F10 – Coagulation factor X in Homo sapiens

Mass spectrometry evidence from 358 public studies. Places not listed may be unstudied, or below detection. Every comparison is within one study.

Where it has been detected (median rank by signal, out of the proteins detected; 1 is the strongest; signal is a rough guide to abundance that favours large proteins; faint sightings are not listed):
  dentin  no. 21 of 120 (1 study)
  carotid atherosclerotic plaque  no. 180 of 4400 (1 study)
  pancreatic β-like cell spheroids  no. 180 of 2400 (1 study)
  exhaled breath condensate (Homo sapiens with Mycobacterium tuberculosis)  no. 63 of 240 (1 study)
  PEO1 cells  no. 390 of 6300 (1 study)
  tooth dentine  no. 58 of 120 (1 study)
  follicular fluid  no. 140 of 590 (2 studies, 97 to 180)
  amniotic fluid  no. 250 of 1700 (2 studies, 200 to 300)
  vertebral bone  no. 120 of 360 (1 study)
  synovial fluid  no. 140 of 490 (1 study)
  aortic valve  no. 440 of 3800 (1 study)
  infected red blood cells (Plasmodium falciparum with Homo sapiens)  no. 310 of 1900 (1 study)
  surgical drain fluid  no. 300 of 1700 (1 study)
  blood plasma  no. 140 of 350 (62 studies, middle half 120 to 160)
  sonicate fluid  no. 390 of 2700 (1 study)
  blood serum  no. 150 of 360 (29 studies, middle half 130 to 150)
  drain fluid  no. 300 of 1500 (1 study)
  ML-2 cells  no. 600 of 5800 (1 study)
  3D bone model  no. 470 of 3300 (1 study)
  3D intestinal model  no. 270 of 1100 (1 study)
  diffuse intrinsic pontine glioma cells  no. 450 of 2600 (1 study)
  exhaled breath condensate  no. 150 of 270 (1 study)
  skull  no. 630 of 4200 (2 studies, 520 to 750)
  blood plasma (Homo sapiens with Severe acute respiratory syndrome coronavirus 2)  no. 180 of 290 (1 study)
  colon organoids  no. 900 of 7500 (1 study)
  cerebrospinal fluid  no. 320 of 860 (22 studies, middle half 290 to 400)
  vitreous humor  no. 280 of 650 (2 studies, 160 to 400)
  outer annulus fibrosus  no. 430 of 1500 (1 study)
  pancreatic islets  no. 800 of 5200 (2 studies, 740 to 850)
  femoral artery  no. 770 of 3600 (1 study)
  aqueous humor  no. 380 of 740 (6 studies, 310 to 420)
  NP/inner annulus fibrosus  no. 450 of 990 (1 study)
  Merkel cell carcinoma xenograft tumor (Homo sapiens with Mus musculus)  no. 1600 of 11000 (1 study)
  3D intestinal model (Homo sapiens with Entamoeba histolytica)  no. 560 of 1200 (1 study)
  mural thrombus  no. 670 of 1700 (1 study)
  WI-38 cells  no. 840 of 2500 (1 study)
  wound fluid  no. 460 of 750 (1 study)
  skull bone marrow  no. 1200 of 4300 (1 study)
  pleura  no. 1400 of 5500 (1 study)
  meninges  no. 1000 of 3100 (1 study)
  CD4+CCR6+ T cells  no. 1300 of 5000 (1 study)
  kidney  no. 1000 of 2900 (3 studies, 1000 to 2600)
  OV231 cells  no. 1700 of 7200 (1 study)
  mitral valve  no. 890 of 1900 (2 studies, 400 to 1400)
  breast  no. 1800 of 7300 (1 study)
  placenta barrier model  no. 1900 of 7000 (1 study)
  OE19 cells  no. 1300 of 3200 (1 study)
  stem cell-derived islets  no. 1600 of 4700 (1 study)
  OVCAR-3 cells  no. 2000 of 7300 (1 study)
  urine  no. 1100 of 2300 (2 studies, 690 to 1600)
  soleus muscle  no. 1900 of 5800 (1 study)
  urinary bladder  no. 960 of 1600 (1 study)
  bronchoalveolar lavage fluid  no. 1100 of 1800 (1 study)
  medulloblastoma  no. 2300 of 8200 (1 study)
  medulloblastoma tumor  no. 2300 of 8300 (1 study)
  thoracic aorta  no. 2100 of 6800 (1 study)
  heart  no. 1700 of 4400 (2 studies, 900 to 2500)
  IMR-90 cells  no. 2300 of 7500 (1 study)
  liver metastasis  no. 2200 of 7000 (1 study)
  skin  no. 1700 of 4300 (4 studies, 1300 to 2700)
  lung  no. 2500 of 8800 (3 studies, 2400 to 3900)
  gingival fibroblasts (Homo sapiens with Human alphaherpesvirus 1)  no. 2000 of 5200 (1 study)
  transplanted colon organoids  no. 2400 of 6700 (1 study)
  olfactory mucosa  no. 1700 of 3300 (1 study)
  skeletal muscle  no. 1800 of 3500 (2 studies, 380 to 3200)
  NCI-H660 cells  no. 2900 of 9500 (1 study)
  RS4;11 cells  no. 2300 of 5800 (1 study)
  Kasumi-1 cells  no. 2300 of 5900 (1 study)
  carotid artery  no. 1400 of 2200 (1 study)
  uterine fluid  no. 1500 of 2400 (1 study)
  peripheral blood AML blasts  no. 2400 of 5500 (1 study)
  tear fluid  no. 1800 of 3100 (3 studies, 1500 to 2100)
  valve interstitial cells  no. 2900 of 7600 (1 study)
  peripheral blood leukemia cells  no. 2600 of 5600 (3 studies, 2400 to 3700)
  T cells  no. 2200 of 4000 (1 study)
  hepatocyte spheroids  no. 1900 of 3200 (3 studies, 1600 to 2200)
  monocytes  no. 1900 of 3000 (1 study)
  dermal fibroblasts  no. 2700 of 5800 (3 studies, 2100 to 5800)
  colon  no. 2000 of 3300 (2 studies, 810 to 3300)
  lung tumor  no. 3000 of 6800 (2 studies, 1600 to 4400)
  liver  no. 3000 of 7000 (2 studies, 2800 to 3200)
  HL-60 cells  no. 2700 of 5700 (1 study)
  anterior lens capsule  no. 2700 of 5500 (1 study)
  HepG2 cells  no. 3200 of 7700 (7 studies, 1400 to 5600)
  pancreatic neuroendocrine neoplasm  no. 3100 of 7000 (1 study)
  right atrium  no. 2800 of 5200 (2 studies, 2700 to 2900)
  colon goblet cells  no. 3200 of 6800 (1 study)
  liver spheroids  no. 3100 of 5900 (1 study)
  THP-1 cells  no. 3000 of 5700 (2 studies, 1500 to 4500)
  cerebral organoids  no. 3200 of 6100 (1 study)
  induced hepatocytes  no. 3100 of 5900 (1 study)
  metastatic pancreatic ductal adenocarcinoma tumor  no. 3500 of 7000 (1 study)
  left atrium  no. 3000 of 5300 (1 study)
  intermediate monocytes  no. 2700 of 4100 (1 study)
  SNU-423 cells  no. 3500 of 6600 (1 study)
  pelvis  no. 3200 of 5400 (1 study)
  iPSC-derived cardioids  no. 3000 of 4600 (1 study)
  HFF-1 cells  no. 2800 of 4000 (1 study)
  vertebra  no. 3400 of 5700 (1 study)
  THP-1 cells (Homo sapiens with Semliki Forest virus)  no. 3200 of 4900 (1 study)
  Hep3B2.1-7 cells  no. 3700 of 6600 (1 study)
  myocardium  no. 3600 of 6000 (1 study)
  AML blasts  no. 3300 of 5000 (1 study)
  intestinal organoid monolayers (Homo sapiens with microbial community)  no. 3700 of 6300 (1 study)
  HEL cells  no. 3500 of 5500 (1 study)
  lymphoma cell lines  no. 4500 of 9100 (1 study)
  Caco-2 cells  no. 3400 of 5200 (1 study)
  HEK293 cells  no. 4300 of 8200 (2 studies, 3600 to 5000)
  MDA-MB-231 cells  no. 4000 of 7200 (2 studies, 3200 to 4900)
  VL-17A cells  no. 3700 of 6100 (1 study)
  ovarian tumor  no. 4200 of 7700 (2 studies, 3800 to 4600)
  head and neck squamous cell carcinoma tumor  no. 4600 of 9200 (1 study)
  HUVEC  no. 4100 of 6800 (2 studies, 2600 to 5600)
  articular chondrocytes  no. 4200 of 7200 (1 study)
  peripheral blood mononuclear cells  no. 3800 of 5900 (1 study)
  synovial membrane  no. 4300 of 7000 (1 study)
  HAP1 cells  no. 4500 of 7600 (1 study)
  MFM223 and MDA-MB-231 cells  no. 4500 of 6900 (1 study)
  foreskin fibroblasts  no. 5100 of 9000 (1 study)
  kidney tubulointerstitium  no. 4500 of 6800 (1 study)
  Flp-In 293 cells  no. 4800 of 7700 (1 study)
  Huh7 cells  no. 5400 of 9000 (4 studies, 4400 to 6000)
  NB1 cells  no. 5400 of 8300 (2 studies, 4400 to 6400)
  endothelial colony forming cells  no. 5500 of 8300 (1 study)
  colorectal tumor  no. 6100 of 10000 (1 study)
  HCT116 cells  no. 6300 of 9000 (1 study)

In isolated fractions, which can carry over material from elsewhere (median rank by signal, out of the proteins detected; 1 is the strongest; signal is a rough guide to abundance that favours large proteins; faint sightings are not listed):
  MDA-MB-231 cells, extracellular vesicles  no. 51 of 840 (3 studies, 51 to 420)
  iPSC-derived cardiomyocytes, culture medium  no. 70 of 1500 (1 study)
  brain microvascular endothelial cells, extracellular vesicles  no. 90 of 1500 (1 study)
  HCT116 cells, extracellular vesicles  no. 63 of 630 (1 study)
  blood plasma, depleted of abundant proteins  no. 90 of 650 (25 studies, middle half 79 to 100)
  blood serum, depleted of abundant proteins  no. 88 of 580 (12 studies, middle half 78 to 100)
  blood serum, pH 11 aqueous phase fraction  no. 49 of 180 (1 study)
  blood plasma, depleted of abundant proteins (Homo sapiens with Salmonella enterica)  no. 71 of 350 (1 study)
  neutrophils, neutrophil extracellular traps  no. 110 of 640 (1 study)
  synovial fluid, depleted of abundant proteins  no. 87 of 350 (1 study)
  MDA-MB-231 cells, exosomes  no. 110 of 530 (1 study)
  kidney machine perfusate, depleted of abundant proteins  no. 140 of 600 (1 study)
  MRC-5 cells, extracellular vesicles  no. 170 of 830 (1 study)
  786-O cells, extracellular vesicles  no. 160 of 690 (1 study)
  cerebrospinal fluid, bead-enriched fraction  no. 190 of 880 (1 study)
  dental pulp stem cells, culture medium  no. 320 of 2300 (1 study)
  cerebrospinal fluid, depleted of abundant proteins  no. 260 of 1500 (2 studies, 190 to 340)
  retina, extracellular vesicles  no. 260 of 1300 (1 study)
  ARPE-19 cells, extracellular vesicles  no. 310 of 1700 (1 study)
  amniotic fluid, depleted of abundant proteins (Homo sapiens with Human cytomegalovirus)  no. 230 of 960 (1 study)
  placental mesenchymal stromal cells, extracellular vesicles  no. 220 of 880 (1 study)
  amniotic fluid, extracellular vesicles  no. 500 of 3400 (3 studies, 190 to 520)
  C91/PL cells, virions (Homo sapiens with Human T-lymphotropic virus 1)  no. 400 of 2100 (1 study)
  MCF10A cells, extracellular vesicles  no. 300 of 1000 (1 study)
  ascites, extracellular vesicles  no. 480 of 2400 (2 studies, 70 to 880)
  HIPEC cells, extracellular vesicles  no. 480 of 2200 (1 study)
  HIPEC cells, extracellular vesicles (Homo sapiens with Human betaherpesvirus 5)  no. 480 of 2300 (1 study)
  MIHA cells, extracellular vesicles  no. 440 of 1800 (1 study)
  3D bone model, culture medium  no. 540 of 2300 (1 study)
  ASC52telo cells, extracellular vesicles  no. 700 of 3700 (1 study)
  SW480 cells, culture medium  no. 760 of 3700 (2 studies, 420 to 1100)
  stem cells from human exfoliated deciduous teeth, culture medium  no. 630 of 2100 (1 study)
  IMR-90 cells, soluble fraction  no. 1800 of 7100 (1 study)

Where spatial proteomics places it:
  cytosol (UniProt gives secreted)  NCI-H1568 cells
  nucleus (UniProt gives secreted)  SGBS adipocytes

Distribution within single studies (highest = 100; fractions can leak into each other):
  ML-2 cells 100, RS4;11 cells 17, Kasumi-1 cells 16, HL-60 cells 13, down to MM6 cells 1
  skull 100, pelvis 18, vertebra 12
  cancer-associated fibroblasts culture medium 100, colorectal cancer cell lines culture medium 52, lung cancer cell lines culture medium 25, pancreatic cancer cell lines culture medium 21
  fractions of blood plasma: depleted of abundant proteins 100, whole 23, extracellular vesicles 22
  fractions of MDA-MB-231 cells: large extracellular vesicles 100, small extracellular vesicles 15, motile vesicles 2, blebbisomes 1

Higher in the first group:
  severe calcific aortic stenosis vs non-stenotic controls [aortic valve tissue from human patients]: 3.9× (n=9)
  adipogenic differentiation (14 days) vs undifferentiated [human bone marrow-derived mesenchymal stromal cells expanded in culture]: quantified only in Adipocytes (n=5)
  alpha variant SARS-CoV-2 (3 days) vs not infected [human Calu-3 lung adenocarcinoma cells]: 1.3× (n=3)
  tazemetostat vs DMSO, wild-type HIV-1 infection [human CD4+ T cells infected in vitro with wild-type HIV-1]: 1.6× (n=6)
  subarachnoid hemorrhage vs control [cerebrospinal fluid from human patients]: 1.8× (n=4)
  doxycycline-induced EWSR1-FLI1 knockdown vs untreated [human CHLA-10 Ewing sarcoma cells with doxycycline-inducible EWSR1-FLI1 shRNA]: 2.1× (n=3)
  differentiated cells vs stem cells [differentiated epithelial cells of human colon organoids grown in vitro vs stem cells of human colon organoids grown in vitro]: 1.9× (n=3)
  covalent PIN1 inhibitor CL41 vs DMSO [cultured human cells]: 1.7× (n=2)
  embryoid body differentiation vs undifferentiated stem cells [embryoid bodies differentiated from human H9 embryonic stem cells vs human H9 embryonic stem cells]: 1.3× (n=3)
  embryoid body differentiation vs undifferentiated stem cells [embryoid bodies differentiated from human HS980 embryonic stem cells vs human HS980 embryonic stem cells]: 3× (n=3)
  replicative senescent vs proliferative [NP-40-soluble fraction of human IMR90 lung fibroblasts]: 1.5× (n=4)
  replicative senescent vs proliferative, both ATP-supplemented [NP-40-soluble fraction of human IMR90 lung fibroblasts]: 1.6× (n=4)
  replicative senescent vs proliferative [total lysate of human IMR90 lung fibroblasts]: 2× (n=4)
  hydrogen peroxide (2 h, lysed 24 h later) vs untreated [proliferative early-passage human IMR90 lung fibroblasts]: 2.4× (n=3)
  induced hepatocytes vs iPSCs, both control [induced hepatocytes differentiated from human iPSCs in culture vs human induced pluripotent stem cells]: quantified only in iHep control (n=5)
  aneurysm tissue without thrombus vs control aorta [infrarenal abdominal aorta tissue from human adults]: 6.4× (n=5)
  pro-fibrotic conditions (no bFGF, higher seeding density) vs control (bFGF) [decellularized extracellular matrix deposited by iPSC-derived cardiac fibroblasts]: 2.5× (n=3)
  day 4 of differentiation vs day 0 iPSCs [human Ff-I01 iPSCs differentiated into hepatocyte-like cells in 2D culture]: 2.6× (n=2)
  day 7 of differentiation vs day 0 iPSCs [human Ff-I01 iPSCs differentiated into hepatocyte-like cells in 2D culture]: 2.1× (n=3)
  day 9 of differentiation vs day 0 iPSCs [human Ff-I01 iPSCs differentiated into hepatocyte-like cells in 2D culture]: 5.4× (n=3)
  day 11 of differentiation vs day 0 iPSCs [human Ff-I01 iPSCs differentiated into hepatocyte-like cells in 2D culture]: 18× (n=3); this study has 3 more such comparisons
  imatinib-resistant ImR vs parental K562, both drug-free [human K562 chronic myeloid leukemia cells and their imatinib-resistant derivative ImR]: 1.6× (n=4)
  hepatocellular carcinoma tumor vs adjacent non-tumor tissue [liver tissue from patients with hepatocellular carcinoma]: 2.2× (n=124)
  hepatocellular carcinoma tumor vs adjacent non-tumorous liver [immune cell-depleted cell pellets (tumor, hepatocyte and stromal cells) from liver tissue of patients with hepatocellular carcinoma]: 1.6× (n=29)
  STARD7 shRNA knockdown vs control shRNA [human MCF7 breast cancer cells]: 1.7× (n=3)
  E14 (1 µM, 18 h) vs DMSO [human MM.1S multiple myeloma cells]: 2.2× (n=4)
  BCL2 inhibitor (72 h) vs DMSO [human high-grade serous ovarian cancer cells]: 2.9× (n=3)
  EZH2 inhibitor vs DMSO [human SU-DHL-6 diffuse large B cell lymphoma cells]: 1.9× (n=4)
  DOT1L inhibitor plus EZH2 inhibitor vs DMSO [human SU-DHL-6 diffuse large B cell lymphoma cells]: 2.2× (n=4)
  hypoxia vs normoxia, both at pH 6.4 [human SW1222 colorectal cancer cells]: 2.5× (n=3)
  acidic pH 6.4 vs pH 7.4, both in hypoxia [human SW1222 colorectal cancer cells]: 1.9× (n=3)
  MVA infection (4 h) vs mock-infected (4 h) [PMA-differentiated human THP-1 macrophages]: 4.1× (n=2)
  MVA infection (12 h) vs mock-infected (12 h) [PMA-differentiated human THP-1 macrophages]: 9.8× (n=2)
  MVA infection with cytosine arabinoside (12 h) vs mock-infected (12 h) [PMA-differentiated human THP-1 macrophages]: 9.5× (n=2)
  heat-inactivated MVA (12 h) vs mock-infected (12 h) [PMA-differentiated human THP-1 macrophages]: 4× (n=2)
  CKD stage 5 vs healthy controls [urine of adult people]: 23× (n=6)
  CKD stage 5 vs CKD stage 1 [urine of adult people]: 7.5× (n=9)
  recipients 4 weeks after transplantation vs donors before transplantation [urine of people in living kidney transplantation]: 1.7× (n=23)
  reconditioning with whole blood vs decellularized [tissue-engineered human veins]: 3.6× (n=15)
  aging vs control [human WI-38 fibroblast cells]: 2.9×

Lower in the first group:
  ITM2B knockdown vs control [migrasomes purified from human 786-O renal carcinoma cells]: 1.6× (n=3)
  adrenocortical tumour vs normal adrenal tissue [adrenal gland tissue from children]: 1.8× (n=32)
  term vs second trimester gestation [extracellular vesicles isolated from human amniotic fluid]: 2.5× (n=6)
  activated platelet-rich plasma vs platelet-poor plasma [blood plasma fractions of elderly patients after depletion of abundant proteins]: 1.7× (n=32)
  1 month after liposomal amphotericin B treatment vs active disease before treatment [plasma-derived extracellular vesicles from patients with visceral leishmaniasis]: 2.1× (n=3, technical repeats)
  severe vs mild COVID-19 [extracellular vesicles isolated from human blood plasma]: 4.3× (n=8)
  after vs before LVAD implantation in heart failure patients [blood plasma of human adults with end-stage heart failure]: 2.5× (n=10)
  triple-negative breast tumor vs matched adjacent non-tumor tissue [surgically resected breast tissue from patients with triple-negative breast cancer]: 5.1× (n=9)
  hESC-macrophage engraftment vs no macrophages, day 3 [engineered cardiac microtissues from human embryonic stem cell-derived cardiomyocytes and fibroblasts]: 8.8× (n=7)
  doxycycline-induced EWSR1-FLI1 knockdown vs untreated [human EW-7 Ewing sarcoma cells with doxycycline-inducible EWSR1-FLI1 shRNA]: 1.5× (n=3)
  serum-free substitute vs fetal bovine serum at seeding, 1 week culture [3D spheroids of primary human hepatocytes]: 3.8× (n=4)
  serum-free substitute vs fetal bovine serum at seeding, 2 weeks culture [3D spheroids of primary human hepatocytes]: 3.6× (n=4)
  MERS-CoV infection (24 h) vs mock [human Huh7 hepatoma cells]: 1.5× (n=3)
  5 uM alpha-amanitin (24 h) vs DMSO control [secretome (conditioned medium) of human Huh-7 cells]: 2.4× (n=2)
  Inflachromene (5 days) vs untreated [proliferative early-passage human IMR90 lung fibroblasts]: 4.6× (n=3)
  palbociclib (7 days) vs DMSO [serum-free culture medium of human MDA-MB-231 breast cancer cells]: 1.7× (n=3)
  FT671 vs DMSO, undifferentiated [human SH-SY5Y neuroblastoma cells]: 2.3× (n=3)
  100 mM ethanol for 48 h vs untreated [human VL-17A cells (HepG2 derivative overexpressing alcohol dehydrogenase and CYP2E1)]: 1.6× (n=5)

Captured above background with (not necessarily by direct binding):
  UV photo-crosslinked vs non-crosslinked [human serum proteins bound to EndoTAG-1 liposomes]: 2.7× (n=6, technical repeats)
  anti-IGF2BP3 pull-down vs control IgG, DMSO vehicle [anti-IGF2BP3 or control IgG immunoprecipitates from human HCT116 cells]: quantified only in IGF2BP3 DMSO (n=3)
  anti-IGF2BP3 pull-down vs control IgG, tunicamycin [anti-IGF2BP3 or control IgG immunoprecipitates from human HCT116 cells]: quantified only in IGF2BP3 tunicamycin (n=3)
  anti-IGF2BP3 pull-down with RNase wash vs control IgG, DMSO vehicle [anti-IGF2BP3 or control IgG immunoprecipitates from human HCT116 cells]: quantified only in IGF2BP3 DMSO RNase (n=3)
  E273T envelope pull-down vs control pull-down [anti-FLAG pull-downs from human Huh7 cells expressing FLAG-tagged dengue virus envelope protein]: quantified only in Huh7 E273T (n=3)

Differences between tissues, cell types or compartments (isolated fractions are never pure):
  anion exchange early peak vs protein extract [guanidine-HCl extracts of thoracic aortic aneurysm tissue from patients]: quantified only in AEX early peak (n=3)
  anion exchange late peak vs early peak [guanidine-HCl extracts of thoracic aortic aneurysm tissue from patients]: 20× lower (n=3)
  extracellular vesicles vs neat plasma [Homo sapiens blood plasma]: 2.2× lower (n=2, technical repeats)
  isolated cerebral vessels vs bulk cortical tissue [cortical brain tissue of healthy adult humans]: 7× higher (n=4)
  MoVes vs small EVs [extracellular vesicles from human MDA-MB-231 breast cancer cells]: 7.1× lower (n=3)
  MDA-MB-453 exosomes vs MCF7 exosomes [Homo sapiens extracellular vesicles]: 3.2× lower (n=4)
  PC3 vs 22RV1 cells, both vehicle controls in full medium [Homo sapiens]: 2.5× lower (n=2)
  skull vs pelvis [Homo sapiens]: 4.4× higher (n=15)
  skull vs vertebra [Homo sapiens]: 7.1× higher (n=15)
  synovial fluid vs blood plasma [Homo sapiens]: 1.6× lower (n=9)